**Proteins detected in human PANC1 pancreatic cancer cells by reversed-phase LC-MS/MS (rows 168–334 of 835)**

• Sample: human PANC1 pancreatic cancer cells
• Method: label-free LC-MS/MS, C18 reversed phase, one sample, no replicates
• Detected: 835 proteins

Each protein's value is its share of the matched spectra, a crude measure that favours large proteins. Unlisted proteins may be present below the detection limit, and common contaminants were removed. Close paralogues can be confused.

| rank | symbol | protein | amount (%) |
| --- | --- | --- | --- |
| 168 | ACAT1 | Acetyl-CoA acetyltransferase, mitochondrial | 0.14 |
| 169 | TOMM70 | Mitochondrial import receptor subunit TOM70 | 0.14 |
| 170 | MACROH2A1 | Core histone macro-H2A.1 | 0.14 |
| 171 | PRDX3 | Thioredoxin-dependent peroxide reductase, mitochondrial | 0.14 |
| 172 | PRDX1 | Peroxiredoxin-1 | 0.14 |
| 173 | SND1 | Staphylococcal nuclease domain-containing protein 1 | 0.14 |
| 174 | LONP1 | Lon protease homolog, mitochondrial | 0.14 |
| 175 | AP2A2 | AP-2 complex subunit alpha-2 | 0.14 |
| 176 | NDUFS1 | NADH-ubiquinone oxidoreductase 75 kDa subunit, mitochondrial | 0.14 |
| 177 | GTF2I | General transcription factor II-I | 0.14 |
| 178 | IDH2 | Isocitrate dehydrogenase [NADP], mitochondrial | 0.14 |
| 179 | ATL3 | Atlastin-3 | 0.14 |
| 180 | PHB2 | Prohibitin-2 | 0.14 |
| 181 | UGGT1 | UDP-glucose:glycoprotein glucosyltransferase 1 | 0.14 |
| 182 | HSP90AA1 | Heat shock protein HSP 90-alpha | 0.14 |
| 183 | MTCH2 | Mitochondrial carrier homolog 2 | 0.13 |
| 184 | MTHFD2 | Bifunctional methylenetetrahydrofolate dehydrogenase/cyclohydrolase, mitochondrial | 0.13 |
| 185 | VAPA | Vesicle-associated membrane protein-associated protein A | 0.13 |
| 186 | TFRC | Transferrin receptor protein 1 | 0.13 |
| 187 | CAVIN1 | Caveolae-associated protein 1 | 0.13 |
| 188 | HSD17B4 | Peroxisomal multifunctional enzyme type 2 | 0.13 |
| 189 | DDX17 | Probable ATP-dependent RNA helicase DDX17 | 0.13 |
| 190 | PPIB | Peptidyl-prolyl cis-trans isomerase B | 0.13 |
| 191 | NNT | NAD(P) transhydrogenase, mitochondrial | 0.13 |
| 192 | RPS3 | Small ribosomal subunit protein uS3 | 0.13 |
| 193 | SLC25A13 | Electrogenic aspartate/glutamate antiporter SLC25A13, mitochondrial | 0.13 |
| 194 | DLD | Dihydrolipoyl dehydrogenase, mitochondrial | 0.13 |
| 195 | RPS2 | Small ribosomal subunit protein uS5 | 0.13 |
| 196 | RPL10A | Large ribosomal subunit protein uL1 | 0.13 |
| 197 | SLC3A2 | Amino acid transporter heavy chain SLC3A2 | 0.13 |
| 198 | PPIA | Peptidyl-prolyl cis-trans isomerase A | 0.13 |
| 199 | HNRNPDL | Heterogeneous nuclear ribonucleoprotein D-like | 0.12 |
| 200 | YWHAZ | 14-3-3 protein zeta/delta | 0.12 |
| 201 | ALDOA | Fructose-bisphosphate aldolase A | 0.12 |
| 202 | RPS3A | Small ribosomal subunit protein eS1 | 0.12 |
| 203 | HSD17B10 | 3-hydroxyacyl-CoA dehydrogenase type-2 | 0.12 |
| 204 | P4HA1 | Prolyl 4-hydroxylase subunit alpha-1 | 0.12 |
| 205 | DKC1 | H/ACA ribonucleoprotein complex subunit DKC1 | 0.12 |
| 206 | CALU | Calumenin | 0.12 |
| 207 | HNRNPH1 | Heterogeneous nuclear ribonucleoprotein H | 0.12 |
| 208 | SEC63 | Translocation protein SEC63 homolog | 0.12 |
| 209 | RPS11 | Small ribosomal subunit protein uS17 | 0.12 |
| 210 | CPT1A | Carnitine O-palmitoyltransferase 1, liver isoform | 0.12 |
| 211 | ETFB | Electron transfer flavoprotein subunit beta | 0.12 |
| 212 | PLOD2 | Procollagen-lysine,2-oxoglutarate 5-dioxygenase 2 | 0.12 |
| 213 | SRSF1 | Serine/arginine-rich splicing factor 1 | 0.12 |
| 214 | ICAM1 | Intercellular adhesion molecule 1 | 0.12 |
| 215 | RBBP4 | Histone-binding protein RBBP4 | 0.12 |
| 216 | SF3A3 | Splicing factor 3A subunit 3 | 0.12 |
| 217 | KHSRP | Far upstream element-binding protein 2 | 0.12 |
| 218 | RRP12 | RRP12-like protein | 0.12 |
| 219 | NT5E | 5'-nucleotidase | 0.12 |
| 220 | HEATR1 | HEAT repeat-containing protein 1 | 0.12 |
| 221 | CES1 | Liver carboxylesterase 1 | 0.12 |
| 222 | PDCD11 | Protein RRP5 homolog | 0.12 |
| 223 | EPHA2 | Ephrin type-A receptor 2 | 0.12 |
| 224 | RPLP0 | Large ribosomal subunit protein uL10 | 0.11 |
| 225 | RAB1A | Ras-related protein Rab-1A | 0.11 |
| 226 | CYB5R3 | NADH-cytochrome b5 reductase 3 | 0.11 |
| 227 | RACK1 | Small ribosomal subunit protein RACK1 | 0.11 |
| 228 | GALNT2 | Polypeptide N-acetylgalactosaminyltransferase 2 | 0.11 |
| 229 | GFM1 | Elongation factor G, mitochondrial | 0.11 |
| 230 | STOML2 | Stomatin-like protein 2, mitochondrial | 0.11 |
| 231 | CALM1/CALM2/CALM3 | Calmodulin-1 | 0.11 |
| 232 | C1QBP | Complement component 1 Q subcomponent-binding protein, mitochondrial | 0.11 |
| 233 | RANBP2 | E3 SUMO-protein ligase RanBP2 | 0.11 |
| 234 | RTN4 | Reticulon-4 | 0.11 |
| 235 | CD44 | CD44 antigen | 0.11 |
| 236 | RUVBL1 | RuvB-like 1 | 0.11 |
| 237 | RPS4X | Small ribosomal subunit protein eS4, X isoform | 0.11 |
| 238 | UQCRC1 | Cytochrome b-c1 complex subunit 1, mitochondrial | 0.11 |
| 239 | EGFR | Epidermal growth factor receptor | 0.11 |
| 240 | TOP1 | DNA topoisomerase 1 | 0.11 |
| 241 | ITGAV | Integrin alpha-V | 0.11 |
| 242 | RBMX | RNA-binding motif protein, X chromosome | 0.11 |
| 243 | RUVBL2 | RuvB-like 2 | 0.11 |
| 244 | RAP1B | Ras-related protein Rap-1b | 0.11 |
| 245 | RAB11B | Ras-related protein Rab-11B | 0.1 |
| 246 | ASPH | Aspartyl/asparaginyl beta-hydroxylase | 0.1 |
| 247 | SYNCRIP | Heterogeneous nuclear ribonucleoprotein Q | 0.1 |
| 248 | RBM3 | RNA-binding protein 3 | 0.1 |
| 249 | RBM14 | RNA-binding protein 14 | 0.1 |
| 250 | NAT10 | RNA cytidine acetyltransferase | 0.1 |
| 251 | MT-CO2 | Cytochrome c oxidase subunit 2 | 0.1 |
| 252 | PRDX5 | Peroxiredoxin-5, mitochondrial | 0.1 |
| 253 | RAB2A | Ras-related protein Rab-2A | 0.1 |
| 254 | H1-3 | Histone H1.3 | 0.1 |
| 255 | CYC1 | Cytochrome c1, heme protein, mitochondrial | 0.1 |
| 256 | RBM39 | RNA-binding protein 39 | 0.1 |
| 257 | GLS | Glutaminase kidney isoform, mitochondrial | 0.1 |
| 258 | SNRPA | U1 small nuclear ribonucleoprotein A | 0.1 |
| 259 | AGPS | Alkyldihydroxyacetonephosphate synthase, peroxisomal | 0.1 |
| 260 | RPL8 | Large ribosomal subunit protein uL2 | 0.1 |
| 261 | PABPC1 | Polyadenylate-binding protein 1 | 0.1 |
| 262 | RPSA | Small ribosomal subunit protein uS2 | 0.1 |
| 263 | RHOC | Rho-related GTP-binding protein RhoC | 0.1 |
| 264 | HSPE1 | 10 kDa heat shock protein, mitochondrial | 0.1 |
| 265 | DBN1 | Drebrin | 0.1 |
| 266 | LRRC59 | Leucine-rich repeat-containing protein 59 | 0.1 |
| 267 | GTPBP4 | GTP-binding protein 4 | 0.1 |
| 268 | PLOD1 | Procollagen-lysine,2-oxoglutarate 5-dioxygenase 1 | 0.1 |
| 269 | TP53BP1 | TP53-binding protein 1 | 0.1 |
| 270 | AK2 | Adenylate kinase 2, mitochondrial | 0.1 |
| 271 | COX5A | Cytochrome c oxidase subunit 5A, mitochondrial | 0.093 |
| 272 | RPL13A | Large ribosomal subunit protein uL13 | 0.093 |
| 273 | LMAN2 | Vesicular integral-membrane protein VIP36 | 0.093 |
| 274 | H1-5 | Histone H1.5 | 0.093 |
| 275 | PGAM5 | Serine/threonine-protein phosphatase PGAM5, mitochondrial | 0.093 |
| 276 | NDUFS2 | NADH dehydrogenase [ubiquinone] iron-sulfur protein 2, mitochondrial | 0.093 |
| 277 | NME2 | Nucleoside diphosphate kinase B | 0.093 |
| 278 | ACTC1/ACTA1 | Actin, alpha cardiac muscle 1 | 0.093 |
| 279 | ACOT9 | Acyl-coenzyme A thioesterase 9, mitochondrial | 0.093 |
| 280 | BCLAF1 | Bcl-2-associated transcription factor 1 | 0.093 |
| 281 | SUCLG2 | Succinate--CoA ligase [GDP-forming] subunit beta, mitochondrial | 0.093 |
| 282 | BCAP31 | B-cell receptor-associated protein 31 | 0.093 |
| 283 | G3BP1 | Ras GTPase-activating protein-binding protein 1 | 0.093 |
| 284 | INF2 | Inverted formin-2 | 0.093 |
| 285 | EEF1D | Elongation factor 1-delta | 0.093 |
| 286 | SEC61A1 | Protein transport protein Sec61 subunit alpha isoform 1 | 0.093 |
| 287 | LDHB | L-lactate dehydrogenase B chain | 0.093 |
| 288 | STIP1 | Stress-induced-phosphoprotein 1 | 0.093 |
| 289 | FASN | Fatty acid synthase | 0.093 |
| 290 | CCT4 | T-complex protein 1 subunit delta | 0.093 |
| 291 | SLC25A3 | Solute carrier family 25 member 3 | 0.093 |
| 292 | TCOF1 | Treacle protein | 0.093 |
| 293 | TXNDC5 | Thioredoxin domain-containing protein 5 | 0.093 |
| 294 | RAD50 | DNA repair protein RAD50 | 0.093 |
| 295 | ACTR3 | Actin-related protein 3 | 0.093 |
| 296 | ACADM | Medium-chain specific acyl-CoA dehydrogenase, mitochondrial | 0.093 |
| 297 | FLNA | Filamin-A | 0.093 |
| 298 | RPL7 | Large ribosomal subunit protein uL30 | 0.093 |
| 299 | ITGA3 | Integrin alpha-3 | 0.093 |
| 300 | RALY | RNA-binding protein Raly | 0.093 |
| 301 | CAT | Catalase | 0.093 |
| 302 | SNRPA1 | U2 small nuclear ribonucleoprotein A' | 0.093 |
| 303 | UQCRC2 | Cytochrome b-c1 complex subunit 2, mitochondrial | 0.093 |
| 304 | U2AF2 | Splicing factor U2AF 65 kDa subunit | 0.093 |
| 305 | RPL10 | Large ribosomal subunit protein uL16 | 0.093 |
| 306 | DEK | Protein DEK | 0.093 |
| 307 | RPS9 | Small ribosomal subunit protein uS4 | 0.093 |
| 308 | RCN1 | Reticulocalbin-1 | 0.084 |
| 309 | RPL17 | Large ribosomal subunit protein uL22 | 0.084 |
| 310 | NOLC1 | Nucleolar and coiled-body phosphoprotein 1 | 0.084 |
| 311 | TFAM | Transcription factor A, mitochondrial | 0.084 |
| 312 | GNB2 | Guanine nucleotide-binding protein G(I)/G(S)/G(T) subunit beta-2 | 0.084 |
| 313 | DECR1 | 2,4-dienoyl-CoA reductase [(3E)-enoyl-CoA-producing], mitochondrial | 0.084 |
| 314 | EMC1 | ER membrane protein complex subunit 1 | 0.084 |
| 315 | SERBP1 | SERPINE1 mRNA-binding protein 1 | 0.084 |
| 316 | RPS5 | Small ribosomal subunit protein uS7 | 0.084 |
| 317 | RPL9 | Large ribosomal subunit protein uL6 | 0.084 |
| 318 | SNRPB/SNRPN | Small nuclear ribonucleoprotein-associated proteins B and B' | 0.084 |
| 319 | EMD | Emerin | 0.084 |
| 320 | COMT | Catechol O-methyltransferase | 0.084 |
| 321 | MOGS | Mannosyl-oligosaccharide glucosidase | 0.084 |
| 322 | NCEH1 | Neutral cholesterol ester hydrolase 1 | 0.084 |
| 323 | RPS8 | Small ribosomal subunit protein eS8 | 0.084 |
| 324 | PDHA1 | Pyruvate dehydrogenase E1 component subunit alpha, somatic form, mitochondrial | 0.084 |
| 325 | STT3A | Dolichyl-diphosphooligosaccharide--protein glycosyltransferase subunit STT3A | 0.084 |
| 326 | MTHFD1L | Monofunctional C1-tetrahydrofolate synthase, mitochondrial | 0.084 |
| 327 | RAN | GTP-binding nuclear protein Ran | 0.084 |
| 328 | KPNA2 | Importin subunit alpha-1 | 0.084 |
| 329 | CCT8 | T-complex protein 1 subunit theta | 0.084 |
| 330 | IDH3A | Isocitrate dehydrogenase [NAD] subunit alpha, mitochondrial | 0.084 |
| 331 | MKI67 | Proliferation marker protein Ki-67 | 0.084 |
| 332 | PDHB | Pyruvate dehydrogenase E1 component subunit beta, mitochondrial | 0.084 |
| 333 | BSG | Basigin | 0.084 |
| 334 | PGK1 | Phosphoglycerate kinase 1 | 0.084 |